**Citrobacter rodentium nusA – Transcription termination/antitermination protein NusA [D2TQ05]**

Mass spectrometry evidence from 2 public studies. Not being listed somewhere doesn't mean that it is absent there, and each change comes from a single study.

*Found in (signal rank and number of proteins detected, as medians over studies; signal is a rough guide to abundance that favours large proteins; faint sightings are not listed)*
* colon epithelium (Mus musculus with Citrobacter rodentium) [#3600 of 6300 (1 study)]

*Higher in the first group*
* wild-type C. rodentium-attached cells (6 dpi) vs uninfected, in EpCAM+ colonic epithelial cells sorted from distal colon of C57BL/6 mice: 21× (n=3)
* CRM12 C. rodentium-attached cells (6 dpi) vs uninfected, in EpCAM+ colonic epithelial cells sorted from distal colon of C57BL/6 mice: 6.9× (n=3)
* C. rodentium-attached vs non-attached cells, wild-type infection at 6 dpi, in EpCAM+ colonic epithelial cells sorted from distal colon of C57BL/6 mice: 8.4× (n=3)
* C. rodentium-attached vs non-attached cells, CRM12 infection at 6 dpi, in EpCAM+ colonic epithelial cells sorted from distal colon of C57BL/6 mice: 3.2× (n=3)